## Mus musculus Braf Serine/threonine-protein kinase B-raf [P28028]

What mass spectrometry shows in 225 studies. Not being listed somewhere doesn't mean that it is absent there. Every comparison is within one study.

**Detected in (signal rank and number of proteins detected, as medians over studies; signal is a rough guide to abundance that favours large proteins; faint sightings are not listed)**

- primary neurons [#1100 of 9200 (1 study)]
- thalamus [#1200 of 8800 (1 study)]
- nucleus accumbens [#1100 of 5400 (1 study)]
- dentate gyrus [#1200 of 4700 (1 study)]
- midbrain [#1400 of 5100 (1 study)]
- striatum [#1500 of 5700 (7 studies, 1000 to 2000)]
- cerebral cortex [#1700 of 6300 (11 studies, middle half 1300 to 2100)]
- kidney glomerulus [#2200 of 8800 (1 study)]
- corpus callosum [#1700 of 5100 (2 studies, 1400 to 1900)]
- mini-oocytes [#1800 of 6000 (1 study)]
- olfactory bulb [#1600 of 4800 (2 studies, 1600 to 1700)]
- hippocampus [#1600 of 4500 (33 studies, middle half 1200 to 1900)]
- cultured hippocampal neurons [#1600 of 4400 (1 study)]
- prefrontal cortex [#1800 of 5600 (4 studies, 1200 to 2500)]
- brain [#1800 of 5400 (37 studies, middle half 1600 to 2200)]
- oocytes [#1700 of 4700 (2 studies, 530 to 2900)]
- hypothalamus [#2000 of 6200 (6 studies, 1600 to 3200)]
- MH22a cells [#2100 of 6300 (1 study)]
- reticulocytes [#1300 of 2500 (1 study)]
- cerebellum [#2200 of 6300 (6 studies, 1300 to 2700)]
- lung fibroblasts [#2300 of 7100 (1 study)]
- cortex [#2100 of 5400 (2 studies, 2000 to 2300)]
- hippocampal graft (Homo sapiens with Mus musculus) [#2500 of 7600 (1 study)]
- spinal cord [#1700 of 3500 (3 studies, 1600 to 1900)]
- motor cortex [#1300 of 2100 (1 study)]
- Hepa 1-6 cells [#2700 of 7800 (1 study)]
- RAW264.7 cells [#1700 of 2800 (1 study)]
- cortical neurons [#2900 of 6900 (3 studies, 2700 to 3100)]
- Neuro-2a cells [#3000 of 7200 (2 studies, 1900 to 4000)]
- induced regulatory T cells [#2200 of 3800 (1 study)]
- forebrain [#3100 of 7600 (1 study)]
- hippocampal CA pyramidal cell layer [#2200 of 3800 (1 study)]
- activated B cells [#3200 of 7800 (2 studies, 2900 to 3500)]
- liver [#3200 of 7900 (7 studies, 2000 to 5000)]
- Th17 cells [#2100 of 3100 (1 study)]
- glomeruli [#3700 of 9700 (1 study)]
- cortical cultures (Mus musculus with Human alphaherpesvirus 1) [#2400 of 4100 (1 study)]
- subcutaneous adipose tissue [#3600 of 8700 (1 study)]
- pancreatic islets [#3000 of 5900 (5 studies, 1200 to 3200)]
- kidney [#3400 of 7000 (4 studies, 1400 to 5200)]
- visceral adipose tissue [#3800 of 8700 (1 study)]
- T cells [#3600 of 7400 (1 study)]
- retina [#3400 of 6700 (4 studies, 2000 to 4600)]
- cytotoxic T cells [#3400 of 6800 (2 studies, 3300 to 3500)]
- ML-1 cells [#3600 of 7000 (1 study)]
- thoracic aorta [#3800 of 7900 (1 study)]
- bone marrow neutrophils [#2800 of 4200 (1 study)]
- embryonic stem cells [#3300 of 5500 (6 studies, 2600 to 5700)]
- neuroblastoma tumor [#4000 of 8200 (2 studies, 2500 to 5500)]
- full-grown oocytes [#2900 of 4200 (1 study)]
- lung neutrophils [#2900 of 4200 (1 study)]
- NIH-3T3 cells [#3400 of 5500 (2 studies, 3000 to 3800)]
- spermatocytes [#3800 of 7000 (1 study)]
- testis [#4000 of 7800 (4 studies, 3900 to 4500)]
- round spermatids [#3800 of 7000 (1 study)]
- colon (Mus musculus with Citrobacter rodentium) [#3100 of 4700 (1 study)]
- lung [#3800 of 7000 (9 studies, middle half 2700 to 4500)]
- thymus [#4100 of 7900 (2 studies, 3700 to 4400)]
- femur [#3600 of 6200 (1 study)]
- cancer-associated fibroblasts [#3500 of 5500 (1 study)]
- brain endothelial cells [#4000 of 7200 (1 study)]
- podocytes [#4100 of 7400 (1 study)]
- astrocytes [#3900 of 6800 (2 studies, 3800 to 4100)]
- stomach [#4100 of 7400 (2 studies, 4000 to 4200)]
- B cells [#4000 of 7200 (2 studies, 3200 to 4900)]
- Th2 cells [#4000 of 7100 (1 study)]
- sciatic nerve [#4100 of 7000 (3 studies, 3100 to 4600)]
- pelvis [#3800 of 6100 (1 study)]
- ovary [#4400 of 7900 (1 study)]
- embryonic fibroblasts [#4300 of 7700 (7 studies, 3000 to 5800)]
- brown adipose tissue [#4400 of 7900 (1 study)]
- hippocampal neurons [#4400 of 8000 (1 study)]
- hematopoietic progenitor cells [#4100 of 6600 (1 study)]
- posterior presomitic mesoderm [#4400 of 7400 (1 study)]
- somites [#4400 of 7500 (1 study)]
- anterior presomitic mesoderm [#4400 of 7500 (1 study)]
- lung tumor [#3800 of 5500 (1 study)]
- heart [#4100 of 6000 (1 study)]
- B16-F10 cells [#4600 of 7400 (1 study)]
- BV-2 cells [#4500 of 7100 (2 studies, 3900 to 5100)]
- CD4+ T cells [#4600 of 7100 (1 study)]
- pancreas [#4900 of 7900 (1 study)]
- CD8+ T cells [#4700 of 7200 (4 studies, 4500 to 5300)]
- spleen [#4900 of 7900 (2 studies, 4800 to 5100)]
- IMG microglial cells [#5100 of 7800 (2 studies, 5000 to 5200)]
- colon epithelial cells [#5100 of 7700 (1 study)]
- colon [#5600 of 8800 (1 study)]

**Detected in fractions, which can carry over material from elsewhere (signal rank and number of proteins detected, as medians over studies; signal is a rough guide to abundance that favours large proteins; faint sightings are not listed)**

- cerebral cortex, synaptoneurosomes [#1100 of 8600 (1 study)]
- hippocampus, cytosol [#1500 of 7800 (1 study)]
- striatum, synaptosomes [#1700 of 7800 (1 study)]
- cerebral cortex, cytosol [#1700 of 8200 (1 study)]

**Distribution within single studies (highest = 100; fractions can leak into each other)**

- brain 100, kidney 30, liver 25
- brain 100, liver 68, kidney 37
- paw skin 100, dorsal spinal cord 40, sciatic nerve 23, dorsal root ganglion 16

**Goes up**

- TLR9 ligand added vs none, in Rock1 knockout B cells stimulated with anti-IgM and anti-CD40 — splenic CD23+ B cells from mice, purified and stimulated in vitro — 1.3-fold (n=4)
- 4 weeks vs 1 week of age — brain of C57BL/6J mice — 2-fold (n=9)
- 48 h of epiblast-like cell induction vs untreated — mouse embryonic stem cells (E14TG2a) differentiated towards epiblast-like cells — 2.3-fold (n=4)
- 72 h of epiblast-like cell induction vs untreated — mouse embryonic stem cells (E14TG2a) differentiated towards epiblast-like cells — 1.7-fold (n=4)
- day 4 neutrophils vs day 0 progenitors, control cells — neutrophils differentiated from mouse Hoxb8 cells for 4 days vs mouse Hoxb8 cell-derived progenitors, before differentiation — 2.5-fold (n=3)
- 4F mini-oocytes (day 21) vs in vivo fully grown oocytes — oocyte-like cells (mini-oocytes) induced in culture from mouse embryonic stem cells vs fully grown oocytes collected from ovaries of mice — 4.3-fold (n=3)
- 8F mini-oocytes (day 21) vs in vivo fully grown oocytes — oocyte-like cells (mini-oocytes) induced in culture from mouse embryonic stem cells vs fully grown oocytes collected from ovaries of mice — 2.9-fold (n=3)
- Pkp2 conditional knockout vs control — right ventricle of mice — 1.5-fold (n=5)

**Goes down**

- anti-IgM + IL-4 (40 h) vs naive — B cells purified from lymph nodes of adult C57BL/6 mice — 1.6-fold (n=3)
- wild-type C. rodentium-attached cells (6 dpi) vs uninfected — EpCAM+ colonic epithelial cells sorted from distal colon of C57BL/6 mice — 2-fold (n=3)
- CRM12 C. rodentium-attached cells (6 dpi) vs uninfected — EpCAM+ colonic epithelial cells sorted from distal colon of C57BL/6 mice — 1.8-fold (n=3)
- postnatal day 5 vs day 2 — oocytes isolated from mouse ovaries — 1.9-fold (n=6)

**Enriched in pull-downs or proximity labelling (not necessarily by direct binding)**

- Anxa1-Cre APEX2 pull-down vs Cre-negative control, Lrrk2 G2019S vehicle — streptavidin pull-downs of APEX2-biotinylated proteins from the striatum of adult mice with Anxa1-Cre-targeted dopamine axons — quantified only in G2019S vehicle (n=3)

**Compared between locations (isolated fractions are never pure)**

- isolated brain endothelial cells vs full brain tissue — Mus musculus — 5.5-fold lower (n=4)
- dorsal spinal cord vs dorsal root ganglia — Mus musculus — 2.6-fold higher (n=6)
- kidney vs brain — Mus musculus — 3.4-fold lower (n=2)
- kidney vs brain — Mus musculus — 2.8-fold lower (n=2)
- liver vs brain — Mus musculus — 4-fold lower (n=2)
- liver vs brain — Mus musculus — 1.5-fold lower (n=2)

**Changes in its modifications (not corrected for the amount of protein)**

- S135 phosphorylation (P28028): insulin (100 nM, 10 min) vs no insulin, in control cells — mouse 3T3-L1 adipocytes differentiated in culture — 2.3-fold higher (n=6)
- S135 phosphorylation (P28028): insulin (100 nM, 10 min) vs no insulin, in dexamethasone-treated cells — mouse 3T3-L1 adipocytes differentiated in culture — 2.1-fold higher (n=4)
- S135 phosphorylation (P28028): insulin (100 nM, 10 min) vs no insulin, in TNF-treated cells — mouse 3T3-L1 adipocytes differentiated in culture — 2.4-fold higher (n=4)
- S135 phosphorylation (P28028): insulin (100 nM, 10 min) vs no insulin, in MPQ-treated cells — mouse 3T3-L1 adipocytes differentiated in culture — 2.1-fold higher (n=4); this study has 2 more such comparisons
- S135 phosphorylation (P28028): JAK2 V617F vs wild-type JAK2, both untreated — mouse Ba/F3 pro-B cells expressing JAK2 — 1.7-fold higher (n=4)
- S135 phosphorylation (P28028): EPO vs untreated, wild-type JAK2 — mouse Ba/F3 pro-B cells expressing JAK2 — 2.9-fold higher (n=4)
- S135 phosphorylation (P28028): ruxolitinib and EPO vs EPO alone, wild-type JAK2 — mouse Ba/F3 pro-B cells expressing JAK2 — 2.4-fold lower (n=4)
- S135 phosphorylation (P28028): Ybx1 shRNA knockdown vs non-targeting shRNA — mouse Ba/F3 pro-B cells expressing JAK2 V617F — 2-fold lower (n=4)
- S135 phosphorylation (P28028): BVD-523 vs no inhibitor, Erk1 R84S, day 3 — mouse NIH3T3 cell clones stably expressing human Erk1 — 2.2-fold lower (n=3)
- S318 phosphorylation (P28028): P301S (PS19) tauopathy model vs wild type — brain (anterior left hemisphere) of mice — 1.5-fold higher (n=4)
- S348 phosphorylation (P28028): dexamethasone vs untreated, both insulin-stimulated — mouse 3T3-L1 adipocytes differentiated in culture — 1.8-fold lower (n=4)
- S348 phosphorylation (P28028): dexamethasone vs untreated, both unstimulated — mouse 3T3-L1 adipocytes differentiated in culture — 2-fold lower (n=4)
- S348 phosphorylation (P28028): EPO vs untreated, wild-type JAK2 — mouse Ba/F3 pro-B cells expressing JAK2 — 2.4-fold lower (n=4)
- S348 phosphorylation (P28028): ruxolitinib and EPO vs EPO alone, wild-type JAK2 — mouse Ba/F3 pro-B cells expressing JAK2 — 1.9-fold higher (n=4)
- S391 phosphorylation (UID86310): 0.1 Gy X-rays vs unirradiated, 24 h after irradiation — mouse IB10 embryonic stem cells — 2.7-fold higher (n=6)
- S402 phosphorylation (P28028): enalapril and metoprolol vs saline, in sham-operated mice — left ventricle tissue of adult mice — 2.3-fold higher (n=6)
- S402 phosphorylation (P28028): high KCl (56 mM, 5 min) vs low KCl (5.6 mM, 5 min) — cultured hippocampal neurons from mouse embryos (DIV21) — 2.1-fold lower (n=4)
- S402 phosphorylation (P28028): 450 mOsm/l medium vs 350 mOsm/l control, both at 37 °C — quiescent primary lung fibroblasts from mice, grown to confluence in culture — 1.4-fold higher (n=2)
- S412 phosphorylation (P28028): norepinephrine (30 min) vs untreated — isolated pancreatic islets of mice — 1.4-fold lower (n=3)
- S714 phosphorylation (P28028): 72 h of epiblast-like cell induction vs untreated — mouse embryonic stem cells (E14TG2a) differentiated towards epiblast-like cells — 2.5-fold higher (n=4)